# Secreted proteins of differentiated versus stem-like human glioblastoma cells (MGG4, MGG6, MGG8)

Stem-like cells from three patient-derived glioblastoma lines were kept as neurospheres in serum-free medium with growth factors, or differentiated by growth in DMEM with 10% fetal bovine serum. Both cultures were washed and conditioned in supplement-free medium for 36 hours before the secreted proteins were compared. The differentiated cells stand in for the non-stem bulk of a tumour.

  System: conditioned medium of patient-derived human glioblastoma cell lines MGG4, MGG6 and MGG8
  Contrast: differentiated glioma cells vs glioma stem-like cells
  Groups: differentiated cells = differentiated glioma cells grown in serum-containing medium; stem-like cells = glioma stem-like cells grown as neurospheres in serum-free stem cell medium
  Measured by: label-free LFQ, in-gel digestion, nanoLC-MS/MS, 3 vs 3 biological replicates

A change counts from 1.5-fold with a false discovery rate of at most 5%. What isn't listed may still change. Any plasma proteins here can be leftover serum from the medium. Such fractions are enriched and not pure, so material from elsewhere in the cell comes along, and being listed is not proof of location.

Of 2103 proteins compared, 140 were higher and 12 lower in “differentiated cells” than in “stem-like cells”.

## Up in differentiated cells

| id | name | fold |
| --- | --- | --- |
| THBS3 | Thrombospondin-3 | 190x |
| CP | Ceruloplasmin | 170x |
| SRPX2 | Sushi repeat-containing protein SRPX2 | 78x |
| CFI | Complement factor I | 55x |
| PLAU | Urokinase-type plasminogen activator | 55x |
| CHI3L1 | Chitinase-3-like protein 1 | 54x |
| BMP1 | Bone morphogenetic protein 1 | 43x |
| C1S | Complement C1s subcomponent | 38x |
| PTX3 | Pentraxin-related protein PTX3 | 36x |
| ECM1 | Extracellular matrix protein 1 | 33x |
| IGFBP5 | Insulin-like growth factor-binding protein 5 | 28x |
| P4HA2 | Prolyl 4-hydroxylase subunit alpha-2 | 28x |
| CTSB | Cathepsin B | 26x |
| C4B | Complement C4-B | 26x |
| COL18A1 | Collagen alpha-1(XVIII) chain | 26x |
| FRZB | Secreted frizzled-related protein 3 | 25x |
| COL6A2 | Collagen alpha-2(VI) chain | 24x |
| ANGPTL2 | Angiopoietin-related protein 2 | 23x |
| TIMP3 | Metalloproteinase inhibitor 3 | 21x |
| TAGLN | Transgelin | 20x |
| CAPG | Macrophage-capping protein | 19x |
| GALNS | N-acetylgalactosamine-6-sulfatase | 18x |
| ANXA1 | Annexin A1 | 17x |
| ANXA6 | Annexin A6 | 16x |
| SERPINE1 | Plasminogen activator inhibitor 1 | 15x |
| E0TLE2 |  | 15x |
| GPX3 | Glutathione peroxidase 3 | 15x |
| NRP1 | Neuropilin-1 | 15x |
| SPOCK1 | Testican-1 | 15x |
| K7X8R4 |  | 14x |
| APOE | Apolipoprotein E | 14x |
| CFB | Complement factor B | 13x |
| CD44 | CD44 antigen | 13x |
| LAMB2 | Laminin subunit beta-2 | 13x |
| SEMA3A | Semaphorin-3A | 12x |
| VWA1 | von Willebrand factor A domain-containing protein 1 | 12x |
| FBLN1 | Fibulin-1 | 12x |
| FUCA2 | Plasma alpha-L-fucosidase | 11x |
| SERPINE2 | Glia-derived nexin | 11x |
| IGFBP7 | Insulin-like growth factor-binding protein 7 | 11x |
| CD109 | CD109 antigen | 11x |
| LOXL2 | Lysyl oxidase homolog 2 | 10x |
| GPC1 | Glypican-1 | 9.9x |
| CLU | Clusterin | 9.7x |
| NUCB1 | Nucleobindin-1 | 9.3x |
| BGN | Biglycan | 9x |
| ULBP2/RAET1L/RAET1G | UL16-binding protein 2 | 8.8x |
| CTSA | Lysosomal protective protein | 8.4x |
| SDF4 | 45 kDa calcium-binding protein | 8.1x |
| K7XLM7 |  | 8x |
| K7XZ65 |  | 7.8x |
| FN1 | Fibronectin | 7.7x |
| PROS1 | Vitamin K-dependent protein S | 7.5x |
| K7X8S8 |  | 7.1x |
| K7XLT0 |  | 7.1x |
| DNASE2 | Deoxyribonuclease-2-alpha | 6.9x |
| LGMN | Legumain | 6.8x |
| CSF1 | Macrophage colony-stimulating factor 1 | 6.7x |
| NID1 | Nidogen-1 | 6.5x |
| IGFBP2 | Insulin-like growth factor-binding protein 2 | 6.4x |
| DNAJB11 | DnaJ homolog subfamily B member 11 | 6.1x |
| TNC | Tenascin | 5.8x |
| GBA1 | Lysosomal acid glucosylceramidase | 5.8x |
| ANXA5 | Annexin A5 | 5.8x |
| NAGLU | Alpha-N-acetylglucosaminidase | 5.7x |
| VGF | Neurosecretory protein VGF | 5.5x |
| PLOD1 | Procollagen-lysine,2-oxoglutarate 5-dioxygenase 1 | 4.9x |
| LOXL3 | Lysyl oxidase homolog 3 | 4.9x |
| K7X8R8 |  | 4.8x |
| E0TKH4 |  | 4.8x |
| K7XYH1 |  | 4.6x |
| TIMP1 | Metalloproteinase inhibitor 1 | 4.6x |
| HLA-A | HLA class I histocompatibility antigen, A alpha chain | 4.6x |
| SEMA7A | Semaphorin-7A | 4.6x |
| IL6ST | Interleukin-6 receptor subunit beta | 4.5x |
| STAT1 | Signal transducer and activator of transcription 1-alpha/beta | 4.5x |
| L1CAM | Neural cell adhesion molecule L1 | 4.3x |
| LAMA5 | Laminin subunit alpha-5 | 4.1x |
| SPARC | SPARC | 3.8x |
| LMAN2 | Vesicular integral-membrane protein VIP36 | 3.7x |
| HEXA | Beta-hexosaminidase subunit alpha | 3.7x |
| E0TKE5 |  | 3.6x |

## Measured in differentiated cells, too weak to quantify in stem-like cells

| id | protein name | replicates detected |
| --- | --- | --- |
| DKK3 | Dickkopf-related protein 3 | 3/3 |
| NT5E | 5'-nucleotidase | 3/3 |
| FMOD | Fibromodulin | 3/3 |
| ITGA3 | Integrin alpha-3 | 3/3 |
| SEMA3B | Semaphorin-3B | 3/3 |
| TCN2 | Transcobalamin-2 | 3/3 |
| ADAM10 | Disintegrin and metalloproteinase domain-containing protein 10 | 3/3 |
| GALNT16 | Polypeptide N-acetylgalactosaminyltransferase 16 | 3/3 |
| IGFBP6 | Insulin-like growth factor-binding protein 6 | 3/3 |
| ANGPTL4 | Angiopoietin-related protein 4 | 3/3 |
| C1QTNF5 | Complement C1q tumor necrosis factor-related protein 5 | 3/3 |
| FPPCON_ENSBTAP00000007350 |  | 3/3 |
| K7X941 |  | 3/3 |
| CA13 | Carbonic anhydrase 13 | 3/3 |
| CTSS | Cathepsin S | 3/3 |
| C1QTNF1 | Complement C1q tumor necrosis factor-related protein 1 | 3/3 |
| APLP1 | Amyloid beta precursor like protein 1 | 3/3 |
| COL6A3 | Collagen alpha-3(VI) chain | 3/3 |
| PDGFRL | Platelet-derived growth factor receptor-like protein | 3/3 |
| LIF | Leukemia inhibitory factor | 3/3 |
| FSD1 | Fibronectin type III and SPRY domain-containing protein 1 | 3/3 |
| SERPING1 | Plasma protease C1 inhibitor | 3/3 |
| SMPD1 | Sphingomyelin phosphodiesterase | 3/3 |
| FBLN5 | Fibulin-5 | 3/3 |
| CD47 | Leukocyte surface antigen CD47 | 3/3 |
| MAN1A2 | Mannosyl-oligosaccharide 1,2-alpha-mannosidase IB | 3/3 |
| NPTXR | Neuronal pentraxin receptor | 3/3 |
| AXL | Tyrosine-protein kinase receptor UFO | 3/3 |
| K7XM27 |  | 3/3 |
| K7X8G9 |  | 3/3 |
| LRG1 | Leucine-rich alpha-2-glycoprotein | 3/3 |
| SCUBE3 | Signal peptide, CUB and EGF-like domain-containing protein 3 | 3/3 |
| ANTXR1 | Anthrax toxin receptor 1 | 3/3 |
| EDIL3 | EGF-like repeat and discoidin I-like domain-containing protein 3 | 3/3 |
| K7X3G7 |  | 3/3 |
| SEZ6L2 | Seizure 6-like protein 2 | 3/3 |
| MMP9 | Matrix metalloproteinase-9 | 3/3 |
| IDS | Iduronate 2-sulfatase | 3/3 |
| CHPF | Chondroitin sulfate synthase 2 | 3/3 |
| SEMA3E | Semaphorin-3E | 3/3 |
| K7XY80 |  | 3/3 |
| K7X952 |  | 3/3 |
| CTSO | Cathepsin O | 3/3 |
| ADPGK | ADP-dependent glucokinase | 3/3 |
| EXT1 | Exostosin-1 | 3/3 |
| ENDOD1 | Endonuclease domain-containing 1 protein | 3/3 |
| ACADVL | Very long-chain specific acyl-CoA dehydrogenase, mitochondrial | 3/3 |
| COL5A1 | Collagen alpha-1(V) chain | 3/3 |
| ECE1 | Endothelin-converting enzyme 1 | 3/3 |
| NISCH | Nischarin | 3/3 |
| K7XZ14 |  | 3/3 |
| NNMT | Nicotinamide N-methyltransferase | 3/3 |
| NELFB | Negative elongation factor B | 3/3 |
| ADAM17 | Disintegrin and metalloproteinase domain-containing protein 17 | 3/3 |
| C1GALT1C1 | C1GALT1-specific chaperone 1 | 3/3 |
| GPC4 | Glypican-4 | 3/3 |
| FPPCON_ENSBTAP00000037665 |  | 3/3 |
| LAMC3 | Laminin subunit gamma-3 | 3/3 |

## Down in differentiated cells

| gene | protein name | fold |
| --- | --- | --- |
| HUWE1 | E3 ubiquitin-protein ligase HUWE1 | 15x |
| GOLGB1 | Golgin subfamily B member 1 | 12x |
| HMGCS1 | Hydroxymethylglutaryl-CoA synthase, cytoplasmic | 12x |
| USP24 | Ubiquitin carboxyl-terminal hydrolase 24 | 6.8x |
| HMGN5 | High mobility group nucleosome-binding domain-containing protein 5 | 6.5x |
| TNPO1 | Transportin-1 | 5.1x |
| SSB | Lupus La protein | 5x |
| FDPS | Farnesyl pyrophosphate synthase | 4.2x |
| GINS3 | DNA replication complex GINS protein PSF3 | 4x |
| GPHN | Gephyrin | 3.6x |
| NASP | Nuclear autoantigenic sperm protein | 3.4x |
| HSPA4 | Heat shock 70 kDa protein 4 | 3x |

The proteins higher in medium from differentiated cells are mostly secreted extracellular matrix components, proteases and their inhibitors, complement factors and angiogenesis regulators, including PLAU, SERPINE1, CHI3L1, PTX3, collagens and ANGPTL2/4. Fibromodulin (FMOD) was detected only in medium from the differentiated cells. The two states were grown in different media, so the differences reflect the serum-driven differentiation protocol as a whole; lower levels of cholesterol synthesis enzymes such as HMGCS1 and FDPS fit cells supplied with serum lipids.